Plasmodium falciparum UVB-resistance protein UVR8 homologue (PF3D7_1137400) [Q8IHZ1]

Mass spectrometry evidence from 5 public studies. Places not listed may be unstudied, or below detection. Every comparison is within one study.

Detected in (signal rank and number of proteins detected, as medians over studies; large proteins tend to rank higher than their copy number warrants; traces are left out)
  gametocytes [rank 540 of 4300 (1 study)]
  cultured cells [rank 780 of 3800 (2 studies, 770 to 800)]
  asexual blood stage (Plasmodium falciparum with Homo sapiens) [rank 1200 of 5900 (1 study)]
  stage V gametocytes [rank 980 of 2300 (1 study)]
  cultured cells (Plasmodium falciparum with Homo sapiens) [rank 1500 of 2500 (1 study)]